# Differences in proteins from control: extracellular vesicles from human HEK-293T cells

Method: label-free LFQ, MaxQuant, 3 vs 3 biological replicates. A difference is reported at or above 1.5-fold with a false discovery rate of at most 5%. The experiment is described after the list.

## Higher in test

| Gene | Accession | Protein name | Fold change | Replicates agreeing |
| --- | --- | --- | --- | --- |
| TSPAN3 | O60637 | Tetraspanin-3 | 59-fold | 3/3 |
| H1-10 | Q92522 | Histone H1.10 | 25-fold | 3/3 |
| DNAJC13 | O75165 | DnaJ homolog subfamily C member 13 | 19-fold | 3/3 |
| H1-0 | P07305 | Histone H1.0 | 10-fold | 3/3 |
| SNX17 | Q15036 | Sorting nexin-17 | 8.2-fold | 3/3 |
| H2BC11/H2BC17/H2BC3/… | P06899 | Histone H2B type 1-J | 6.1-fold | 3/3 |
| H2BC4/H2BC5/H2BC18 | P62807 | Histone H2B type 1-C/E/F/G/I | 4.7-fold | 3/3 |
| MACROH2A2 | Q9P0M6 | Core histone macro-H2A.2 | 4.6-fold | 3/3 |
| TOP1 | P11387 | DNA topoisomerase 1 | 4-fold | 3/3 |
| DPYSL5 | Q9BPU6 | Dihydropyrimidinase-related protein 5 | 4-fold | 3/3 |
| ANKFY1 | Q9P2R3 | Rabankyrin-5 | 3.9-fold | 3/3 |
| COPS6 | Q7L5N1 | COP9 signalosome complex subunit 6 | 3.8-fold | 3/3 |
| LAMTOR1 | Q6IAA8 | Ragulator complex protein LAMTOR1 | 3.8-fold | 3/3 |
| PIP4P1 | Q86T03 | Type 1 phosphatidylinositol 4,5-bisphosphate 4-phosphatase | 3.7-fold | 3/3 |
| HUWE1 | Q7Z6Z7 | E3 ubiquitin-protein ligase HUWE1 | 3.7-fold | 3/3 |
| DIAPH1 | O60610 | Protein diaphanous homolog 1 | 3.6-fold | 3/3 |
| VPS26A | Q0VD53 | Vacuolar protein sorting-associated protein 26A | 3.4-fold | 3/3 |
| MACROH2A1 | O75367 | Core histone macro-H2A.1 | 3.4-fold | 3/3 |
| H2AZ2/H2AZ1 | Q32LA7 | Histone H2A.V | 3.3-fold | 3/3 |
| COPS3 | Q9UNS2 | COP9 signalosome complex subunit 3 | 3.2-fold | 3/3 |
| SCARB2 | Q14108 | Lysosome membrane protein 2 | 3.1-fold | 3/3 |
| EPS15L1 | Q9UBC2 | Epidermal growth factor receptor substrate 15-like 1 | 3.1-fold | 3/3 |
| H2AC18/H2AC20 | Q6FI13 | Histone H2A type 2-A | 3.1-fold | 3/3 |
| HIST2H3A | P84227 | Histone H3.2 | 3.1-fold | 3/3 |
| ARFGEF1 | O46382 | Brefeldin A-inhibited guanine nucleotide-exchange protein 1 | 3.1-fold | 3/3 |
| H4C1 | P62805 | Histone H4 | 3.1-fold | 3/3 |
| GPHN | Q9NQX3 | Gephyrin | 3-fold | 3/3 |
| H2AX/H2AC1 | P16104 | Histone H2AX | 3-fold | 3/3 |
| TMEM106B | Q9NUM4 | Transmembrane protein 106B | 2.9-fold | 3/3 |
| EPS15 | P42566 | Epidermal growth factor receptor substrate 15 | 2.9-fold | 3/3 |
| UGP2 | Q16851 | UTP--glucose-1-phosphate uridylyltransferase | 2.8-fold | 3/3 |
| MAP1LC3B/MAP1LC3A | O41515 | Microtubule-associated protein 1 light chain 3 beta | 2.8-fold | 3/3 |
| GPS1 | Q13098 | COP9 signalosome complex subunit 1 | 2.8-fold | 3/3 |
| USO1 | O60763 | General vesicular transport factor p115 | 2.8-fold | 3/3 |
| LAMTOR5 | Q3SZ68 | Ragulator complex protein LAMTOR5 | 2.7-fold | 3/3 |
| H2AC21 | Q8IUE6 | Histone H2A type 2-B | 2.7-fold | 3/3 |
| RRAGA | Q3SX43 | Ras-related GTP-binding protein A | 2.6-fold | 3/3 |
| SDC4 | P31431 | Syndecan-4 | 2.6-fold | 2/2 |
| HP1BP3 | Q5SSJ5 | Heterochromatin protein 1-binding protein 3 | 2.6-fold | 3/3 |
| THBS4 | Q3SWW8 | Thrombospondin-4 | 2.6-fold | 3/3 |
| TM7SF3 | Q9NS93 | Transmembrane 7 superfamily member 3 | 2.5-fold | 2/2 |
| RRAGC/RRAGD | Q9HB90 | Ras-related GTP-binding protein C | 2.5-fold | 3/3 |
| AP2A1 | O95782 | AP-2 complex subunit alpha-1 | 2.5-fold | 3/3 |
| AP2M1 | Q96CW1 | AP-2 complex subunit mu | 2.4-fold | 3/3 |
| HSP90B1 | P14625 | Endoplasmin | 2.4-fold | 3/3 |
| MTREX | P42285 | Exosome RNA helicase MTR4 | 2.4-fold | 3/3 |
| FKBP15 | Q5T1M5 | FK506-binding protein 15 | 2.4-fold | 3/3 |
| HSPD1 | P31081 | 60 kDa heat shock protein, mitochondrial | 2.4-fold | 3/3 |
| WASHC2C/WASHC2A | Q9Y4E1 | WASH complex subunit 2C | 2.4-fold | 3/3 |
| BANF1 | P61283 | Barrier-to-autointegration factor | 2.4-fold | 3/3 |
| RABAC1 | Q9UI14 | Prenylated Rab acceptor protein 1 | 2.3-fold | 3/3 |
| ECE1 | P42892 | Endothelin-converting enzyme 1 | 2.3-fold | 3/3 |
| EXOC2 | Q96KP1 | Exocyst complex component 2 | 2.3-fold | 3/3 |
| SPAG9 | O60271 | C-Jun-amino-terminal kinase-interacting protein 4 | 2.2-fold | 3/3 |
| LRIG1 | Q96JA1 | Leucine-rich repeats and immunoglobulin-like domains protein 1 | 2.2-fold | 3/3 |
| KCT2 | Q8NC54 | Keratinocyte-associated transmembrane protein 2 | 2.2-fold | 3/3 |
| SQSTM1 | Q13501 | Sequestosome-1 | 2.2-fold | 3/3 |
| LAMTOR3 | Q17QQ1 | Ragulator complex protein LAMTOR3 | 2.2-fold | 3/3 |
| OGA | O60502 | Protein O-GlcNAcase | 2.2-fold | 3/3 |
| AP1B1 | Q10567 | AP-1 complex subunit beta-1 | 2.2-fold | 3/3 |
| TMEM9 | Q9P0T7 | Proton-transporting V-type ATPase complex assembly regulator TMEM9 | 2.1-fold | 3/3 |
| CLCN7 | P51798 | H(+)/Cl(-) exchange transporter 7 | 2.1-fold | 3/3 |
| EIF3K | Q3T0V3 | Eukaryotic translation initiation factor 3 subunit K | 2.1-fold | 3/3 |
| AP2B1 | P63010 | AP-2 complex subunit beta | 2.1-fold | 3/3 |
| SERINC3 | Q13530 | Serine incorporator 3 | 2.1-fold | 3/3 |
| AP2A2 | O94973 | AP-2 complex subunit alpha-2 | 2.1-fold | 3/3 |
| THBS1 | Q28178 | Thrombospondin-1 | 2.1-fold | 3/3 |
| PACSIN2 | Q9UNF0 | Protein kinase C and casein kinase substrate in neurons protein 2 | 2.1-fold | 3/3 |
| RNF13 | O43567 | E3 ubiquitin-protein ligase RNF13 | 2.1-fold | 3/3 |
| IPO7 | O95373 | Importin-7 | 2.1-fold | 3/3 |
| EMD | P50402 | Emerin | 2-fold | 3/3 |
| STX8 | Q3T075 | Syntaxin-8 | 2-fold | 3/3 |
| NDRG3 | Q9UGV2 | Protein NDRG3 | 2-fold | 3/3 |
| ABCA3 | Q99758 | Phospholipid-transporting ATPase ABCA3 | 2-fold | 3/3 |
| VPS29 | Q3T0M0 | Vacuolar protein sorting-associated protein 29 | 2-fold | 3/3 |
| ARRDC1 | Q8N5I2 | Arrestin domain-containing protein 1 | 2-fold | 3/3 |
| GINM1 | Q9NU53 | Glycoprotein integral membrane protein 1 | 2-fold | 3/3 |
| WWP2 | O00308 | NEDD4-like E3 ubiquitin-protein ligase WWP2 | 2-fold | 3/3 |
| CNOT1 | A5YKK6 | CCR4-NOT transcription complex subunit 1 | 2-fold | 3/3 |
| SNX3 | Q1RMH8 | Sorting nexin-3 | 2-fold | 3/3 |
| TOP2B | Q02880 | DNA topoisomerase 2-beta | 2-fold | 3/3 |
| HSP90AA1 | Q76LV2 | Heat shock protein HSP 90-alpha | 1.9-fold | 3/3 |
| LAMP1 | P11279 | Lysosome-associated membrane glycoprotein 1 | 1.9-fold | 3/3 |
| CLCN3 | P51790 | H(+)/Cl(-) exchange transporter 3 | 1.9-fold | 3/3 |
| TOM1 | O60784 | Target of Myb1 membrane trafficking protein | 1.9-fold | 3/3 |
| UBE2O | Q9C0C9 | (E3-independent) E2 ubiquitin-conjugating enzyme | 1.9-fold | 3/3 |
| NDFIP1 | Q9BT67 | NEDD4 family-interacting protein 1 | 1.9-fold | 3/3 |
| AP2S1 | Q17QC5 | AP-2 complex subunit sigma | 1.9-fold | 3/3 |
| GBF1 | Q92538 | Golgi-specific brefeldin A-resistance guanine nucleotide exchange factor 1 | 1.9-fold | 3/3 |
| AP1G1 | O43747 | AP-1 complex subunit gamma-1 | 1.9-fold | 3/3 |
| MDK | P21741 | Midkine | 1.9-fold | 3/3 |
| COPS2 | P61201 | COP9 signalosome complex subunit 2 | 1.9-fold | 3/3 |
| ATP6V0A2 | Q9Y487 | V-type proton ATPase 116 kDa subunit a 2 | 1.8-fold | 3/3 |
| CHMP4A | Q9BY43 | Charged multivesicular body protein 4a | 1.8-fold | 3/3 |
| SSRP1 | Q08945 | FACT complex subunit SSRP1 | 1.8-fold | 3/3 |
| BAG3 | O95817 | BAG family molecular chaperone regulator 3 | 1.8-fold | 3/3 |
| NPC1 | O15118 | NPC intracellular cholesterol transporter 1 | 1.8-fold | 3/3 |
| STX10 | O60499 | Syntaxin-10 | 1.8-fold | 3/3 |
| PRKAR1A | P10644 | cAMP-dependent protein kinase type I-alpha regulatory subunit | 1.8-fold | 3/3 |
| TMEM192 | Q8IY95 | Transmembrane protein 192 | 1.8-fold | 3/3 |
| ENPP4 | Q9Y6X5 | Bis(5'-adenosyl)-triphosphatase ENPP4 | 1.8-fold | 3/3 |
| CTTN | Q14247 | Src substrate cortactin | 1.8-fold | 3/3 |
| TM9SF3 | Q9HD45 | Transmembrane 9 superfamily member 3 | 1.8-fold | 3/3 |
| LAMP2 | P13473 | Lysosome-associated membrane glycoprotein 2 | 1.8-fold | 3/3 |
| EIF3E | P60228 | Eukaryotic translation initiation factor 3 subunit E | 1.8-fold | 3/3 |
| REPS1 | Q96D71 | RalBP1-associated Eps domain-containing protein 1 | 1.8-fold | 3/3 |
| UGCG | Q16739 | Ceramide glucosyltransferase | 1.8-fold | 3/3 |
| WLS | Q5T9L3 | Protein wntless homolog | 1.8-fold | 3/3 |
| EIF3H | O15372 | Eukaryotic translation initiation factor 3 subunit H | 1.8-fold | 3/3 |
| ZDHHC13 | Q8IUH4 | Palmitoyltransferase ZDHHC13 | 1.8-fold | 3/3 |
| LSS | P48449 | Lanosterol synthase | 1.7-fold | 3/3 |
| TOP2A | P11388 | DNA topoisomerase 2-alpha | 1.7-fold | 3/3 |
| RAB9A | P51151 | Ras-related protein Rab-9A | 1.7-fold | 3/3 |
| EXOC1 | Q9NV70 | Exocyst complex component 1 | 1.7-fold | 3/3 |
| XRCC6 | P12956 | X-ray repair cross-complementing protein 6 | 1.7-fold | 3/3 |
| SUPT16H | Q9Y5B9 | FACT complex subunit SPT16 | 1.7-fold | 3/3 |
| TPP1 | O14773 | Tripeptidyl-peptidase 1 | 1.7-fold | 3/3 |
| VPS45 | Q9NRW7 | Vacuolar protein sorting-associated protein 45 | 1.7-fold | 3/3 |
| PARP1 | P09874 | Poly [ADP-ribose] polymerase 1 | 1.7-fold | 3/3 |
| SPTLC1 | O15269 | Serine palmitoyltransferase 1 | 1.7-fold | 3/3 |
| SLC38A9 | Q8NBW4 | Neutral amino acid transporter 9 | 1.7-fold | 3/3 |
| TMEM59 | Q9BXS4 | Transmembrane protein 59 | 1.7-fold | 3/3 |
| EIF3C/EIF3CL | Q99613 | Eukaryotic translation initiation factor 3 subunit C | 1.7-fold | 3/3 |
| LAPTM4A | Q15012 | Lysosomal-associated transmembrane protein 4A | 1.7-fold | 3/3 |
| STX12 | Q86Y82 | Syntaxin-12 | 1.7-fold | 3/3 |
| EPN1 | Q9Y6I3 | Epsin-1 | 1.7-fold | 3/3 |
| ZFYVE16 | Q7Z3T8 | Zinc finger FYVE domain-containing protein 16 | 1.7-fold | 3/3 |
| CAPZA1/CAPZA2 | A4FUA8 | F-actin-capping protein subunit alpha-1 | 1.7-fold | 3/3 |
| STX7 | O15400 | Syntaxin-7 | 1.7-fold | 3/3 |
| RAB4A | Q2TBH7 | Ras-related protein Rab-4A | 1.7-fold | 3/3 |
| TM9SF2 | Q99805 | Transmembrane 9 superfamily member 2 | 1.7-fold | 3/3 |
| RPL29 | P47914 | Large ribosomal subunit protein eL29 | 1.7-fold | 3/3 |
| KIAA0319L | Q8IZA0 | Dyslexia-associated protein KIAA0319-like protein | 1.7-fold | 3/3 |
| BMPR2 | Q13873 | Bone morphogenetic protein receptor type-2 | 1.6-fold | 3/3 |
| MON2 | Q7Z3U7 | Protein MON2 homolog | 1.6-fold | 3/3 |
| CD320 | Q9NPF0 | CD320 antigen | 1.6-fold | 3/3 |
| RPA1 | P27694 | Replication protein A 70 kDa DNA-binding subunit | 1.6-fold | 3/3 |
| VPS33A | Q96AX1 | Vacuolar protein sorting-associated protein 33A | 1.6-fold | 3/3 |
| PI4K2A | Q9BTU6 | Phosphatidylinositol 4-kinase type 2-alpha | 1.6-fold | 3/3 |
| GLMP | Q8WWB7 | Glycosylated lysosomal membrane protein | 1.6-fold | 3/3 |
| APPL1 | Q9UKG1 | DCC-interacting protein 13-alpha | 1.6-fold | 3/3 |
| FLOT1 | O75955 | Flotillin-1 | 1.6-fold | 3/3 |
| CTSD | P07339 | Cathepsin D | 1.6-fold | 3/3 |
| YBX1 | P67808 | Y-box-binding protein 1 | 1.6-fold | 3/3 |
| GAPVD1 | Q14C86 | GTPase-activating protein and VPS9 domain-containing protein 1 | 1.6-fold | 3/3 |
| PLEKHB2 | Q96CS7 | Pleckstrin homology domain-containing family B member 2 | 1.6-fold | 3/3 |
| APP | P05067 | Amyloid-beta precursor protein | 1.6-fold | 3/3 |
| FTH1 | P02794 | Ferritin heavy chain | 1.6-fold | 3/3 |
| TNFRSF10B | O14763 | Tumor necrosis factor receptor superfamily member 10B | 1.6-fold | 3/3 |
| SPPL2A | Q8TCT8 | Signal peptide peptidase-like 2A | 1.6-fold | 3/3 |
| AP1M1/AP1M2 | Q2KJ81 | AP-1 complex subunit mu-1 | 1.6-fold | 3/3 |
| VAC14 | Q08AM6 | Protein VAC14 homolog | 1.6-fold | 3/3 |
| RAB5A | Q0IIG7 | Ras-related protein Rab-5A | 1.6-fold | 3/3 |
| STX6 | O43752 | Syntaxin-6 | 1.6-fold | 3/3 |
| GABARAPL2 | P60519 | Gamma-aminobutyric acid receptor-associated protein-like 2 | 1.6-fold | 3/3 |
| NISCH | Q9Y2I1 | Nischarin | 1.5-fold | 3/3 |
| VPS35 | Q96QK1 | Vacuolar protein sorting-associated protein 35 | 1.5-fold | 3/3 |
| ECPAS | Q5VYK3 | Proteasome adapter and scaffold protein ECM29 | 1.5-fold | 3/3 |
| APBB1 | O00213 | Amyloid beta precursor protein binding family B member 1 | 1.5-fold | 3/3 |
| ATP6V1B2 | P31408 | V-type proton ATPase subunit B, brain isoform | 1.5-fold | 3/3 |
| SNX5 | Q9Y5X3 | Sorting nexin-5 | 1.5-fold | 3/3 |
| FTSJ1 | Q9UET6 | tRNA (cytidine(32)/guanosine(34)-2'-O)-methyltransferase | 1.5-fold | 3/3 |
| LGR4 | Q9BXB1 | Leucine-rich repeat-containing G-protein coupled receptor 4 | 1.5-fold | 3/3 |
| CSPG4 | Q6UVK1 | Chondroitin sulfate proteoglycan 4 | 1.5-fold | 3/3 |
| NUMB | P49757 | Protein numb homolog | 1.5-fold | 3/3 |
| ILF3 | Q12906 | Interleukin enhancer-binding factor 3 | 1.5-fold | 3/3 |
| RAB5B | P61020 | Ras-related protein Rab-5B | 1.5-fold | 3/3 |
| KCTD12 | Q96CX2 | BTB/POZ domain-containing protein KCTD12 | 1.5-fold | 3/3 |
| VCP | P55072 | Transitional endoplasmic reticulum ATPase | 1.5-fold | 3/3 |
| BAIAP2L1 | Q9UHR4 | BAR/IMD domain-containing adapter protein 2-like 1 | 1.5-fold | 3/3 |
| PCDH10 | Q9P2E7 | Protocadherin-10 | 1.5-fold | 3/3 |
| TOM1L2 | Q6ZVM7 | TOM1-like protein 2 | 1.5-fold | 3/3 |

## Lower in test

| Gene | Accession | Description | Fold change | Replicates agreeing |
| --- | --- | --- | --- | --- |
| CD63 | P08962 | CD63 antigen | 47-fold | 3/3 |
| FBN1 | P35555 | Fibrillin-1 | 11-fold | 2/2 |
| NASP | P49321 | Nuclear autoantigenic sperm protein | 2.7-fold | 3/3 |
| CST3 | P01034 | Cystatin-C | 2.7-fold | 3/3 |
| PHACTR4 | Q8IZ21 | Phosphatase and actin regulator 4 | 2.3-fold | 3/3 |
| LAMA3 | Q16787 | Laminin subunit alpha-3 | 2.3-fold | 3/3 |
| CYCS | P99999 | Cytochrome c | 2.3-fold | 3/3 |
| SERPINF1 | P36955 | Pigment epithelium-derived factor | 2.3-fold | 3/3 |
| CAMKV | Q8NCB2 | CaM kinase-like vesicle-associated protein | 2.2-fold | 3/3 |
| PNN | Q9H307 | Pinin | 2.2-fold | 3/3 |
| CD81 | P60033 | CD81 antigen | 2.2-fold | 3/3 |
| SSB | P05455 | Lupus La protein | 2.1-fold | 3/3 |
| ERBIN | Q96RT1 | Erbin | 2-fold | 3/3 |
| CD9 | P21926 | CD9 antigen | 2-fold | 3/3 |
| NCL | P19338 | Nucleolin | 2-fold | 3/3 |
| PLCD3 | Q8N3E9 | 1-phosphatidylinositol 4,5-bisphosphate phosphodiesterase delta-3 | 2-fold | 3/3 |
| KLRG2 | A4D1S0 | Killer cell lectin-like receptor subfamily G member 2 | 2-fold | 3/3 |
| CD99 | P14209 | CD99 antigen | 2-fold | 3/3 |
| ALDH16A1 | Q8IZ83 | Aldehyde dehydrogenase family 16 member A1 | 1.9-fold | 3/3 |
| PLEKHA5 | Q9HAU0 | Pleckstrin homology domain-containing family A member 5 | 1.9-fold | 2/2 |
| LRRC1 | Q9BTT6 | Leucine-rich repeat-containing protein 1 | 1.9-fold | 3/3 |
| STC2 | O76061 | Stanniocalcin-2 | 1.9-fold | 3/3 |
| SLC7A3 | Q8WY07 | Cationic amino acid transporter 3 | 1.9-fold | 3/3 |
| CSF1 | P09603 | Macrophage colony-stimulating factor 1 | 1.9-fold | 3/3 |
| AHSA1 | O95433 | Activator of 90 kDa heat shock protein ATPase homolog 1 | 1.9-fold | 3/3 |
| TTC7B | Q86TV6 | Tetratricopeptide repeat protein 7B | 1.9-fold | 3/3 |
| CDK16/CDK17 | Q00536 | Cyclin-dependent kinase 16 | 1.8-fold | 3/3 |
| HYCC1 | Q9BYI3 | Hyccin | 1.8-fold | 3/3 |
| ADCY3 | O60266 | Adenylate cyclase type 3 | 1.8-fold | 3/3 |
| SLC44A1 | Q8WWI5 | Choline transporter-like protein 1 | 1.8-fold | 3/3 |
| MYH10 | P35580 | Myosin-10 | 1.8-fold | 3/3 |
| SFPQ | P23246 | Splicing factor, proline- and glutamine-rich | 1.8-fold | 2/2 |
| HRAS | P01112 | GTPase HRas | 1.8-fold | 3/3 |
| P4HB | P07237 | Protein disulfide-isomerase | 1.8-fold | 3/3 |
| EFR3B | Q9Y2G0 | Protein EFR3 homolog B | 1.7-fold | 3/3 |
| WDR46 | O15213 | WD repeat-containing protein 46 | 1.7-fold | 3/3 |
| RNPS1 | Q15287 | RNA-binding protein with serine-rich domain 1 | 1.7-fold | 3/3 |
| CCNYL1 | Q8N7R7 | Cyclin-Y-like protein 1 | 1.7-fold | 3/3 |
| DYNC2H1 | Q8NCM8 | Cytoplasmic dynein 2 heavy chain 1 | 1.7-fold | 3/3 |
| PWP2 | Q15269 | Periodic tryptophan protein 2 homolog | 1.7-fold | 3/3 |
| GPRIN1 | Q7Z2K8 | G protein-regulated inducer of neurite outgrowth 1 | 1.7-fold | 3/3 |
| LRRC59 | Q96AG4 | Leucine-rich repeat-containing protein 59 | 1.7-fold | 3/3 |
| SRRM2 | Q9UQ35 | Serine/arginine repetitive matrix protein 2 | 1.7-fold | 3/3 |
| FEN1 | Q58DH8 | Flap endonuclease 1 | 1.7-fold | 3/3 |
| MYO1B | O43795 | Unconventional myosin-Ib | 1.7-fold | 3/3 |
| SLC4A7 | Q9Y6M7 | Sodium bicarbonate cotransporter 3 | 1.7-fold | 3/3 |
| CCNY | Q8ND76 | Cyclin-Y | 1.7-fold | 3/3 |
| TIMP3 | P35625 | Metalloproteinase inhibitor 3 | 1.7-fold | 2/2 |
| CLSTN1 | O94985 | Calsyntenin-1 | 1.7-fold | 3/3 |
| PTPN13 | Q12923 | Tyrosine-protein phosphatase non-receptor type 13 | 1.6-fold | 3/3 |
| ITGA3 | P26006 | Integrin alpha-3 | 1.6-fold | 3/3 |
| SRSF7 | Q3T106 | Serine/arginine-rich splicing factor 7 | 1.6-fold | 3/3 |
| HNRNPA1 | P09651 | Heterogeneous nuclear ribonucleoprotein A1 | 1.6-fold | 3/3 |
| TULP3 | O75386 | Tubby-related protein 3 | 1.6-fold | 3/3 |
| CPE | P16870 | Carboxypeptidase E | 1.6-fold | 3/3 |
| ADGRL3 | O97827 | Adhesion G protein-coupled receptor L3 | 1.6-fold | 3/3 |
| STK26 | Q9P289 | Serine/threonine-protein kinase 26 | 1.6-fold | 3/3 |
| GJC1 | P36383 | Gap junction gamma-1 protein | 1.6-fold | 3/3 |
| AGG56535.1monomericgreenfluorescentprote | AGG56535.1monomericgreenfluorescentprote |  | 1.6-fold | 3/3 |
| PI4KA | P42356 | Phosphatidylinositol 4-kinase alpha | 1.6-fold | 3/3 |
| TBC1D10B | Q4KMP7 | TBC1 domain family member 10B | 1.6-fold | 3/3 |
| BCR | P11274 | Breakpoint cluster region protein | 1.6-fold | 3/3 |
| ARHGAP22 | Q7Z5H3 | Rho GTPase-activating protein 22 | 1.5-fold | 3/3 |
| NMT1 | P30419 | Glycylpeptide N-tetradecanoyltransferase 1 | 1.5-fold | 3/3 |
| MPP2 | Q14168 | MAGUK p55 subfamily member 2 | 1.5-fold | 3/3 |
| PIN1 | Q5BIN5 | Peptidyl-prolyl cis-trans isomerase NIMA-interacting 1 | 1.5-fold | 3/3 |
| PTBP1 | P26599 | Polypyrimidine tract-binding protein 1 | 1.5-fold | 3/3 |
| LMNB1 | P20700 | Lamin-B1 | 1.5-fold | 3/3 |
| RFTN1 | Q14699 | Raftlin | 1.5-fold | 3/3 |
| PLXNB2 | O15031 | Plexin-B2 | 1.5-fold | 3/3 |
| EIF1AX/EIF1AY | P47813 | Eukaryotic translation initiation factor 1A, X-chromosomal | 1.5-fold | 3/3 |
| PKP2 | Q99959 | Plakophilin-2 | 1.5-fold | 3/3 |
| NID2 | Q14112 | Nidogen-2 | 1.5-fold | 3/3 |
| NPM1 | P06748 | Nucleophosmin | 1.5-fold | 3/3 |
| PALS2 | Q9NZW5 | Protein PALS2 | 1.5-fold | 3/3 |
| DHX16 | O60231 | Pre-mRNA-splicing factor ATP-dependent RNA helicase DHX16 | 1.5-fold | 3/3 |
| PSMA2 | Q3T0Y5 | Proteasome subunit alpha type-2 | 1.5-fold | 3/3 |

The two groups: TSPAN3 overexpression vs CD63 overexpression. HEK-293T cells were stably transduced to overexpress either tetraspanin-3 (TSPAN3) or CD63, each fused at its C terminus to the ThermoLuc luciferase. Their secreted extracellular vesicles were purified by core-bead chromatography. CD63 is the established tetraspanin scaffold for loading cargo into vesicles, and TSPAN3 was identified in a screen as a more efficient one.

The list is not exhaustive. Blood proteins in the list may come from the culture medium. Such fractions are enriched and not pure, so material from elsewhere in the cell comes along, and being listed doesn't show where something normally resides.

The classic vesicle tetraspanins CD63, CD81 and CD9 are all lower in TSPAN3 vesicles. Endosomal sorting proteins (SNX17, VPS26A, ANKFY1, DNAJC13) and several histones (H1.0, H1.10, H2B, macroH2A, H4) are higher. The histones may come from chromatin carried along during purification rather than from the vesicles themselves, and each group comes from a separately transduced cell line.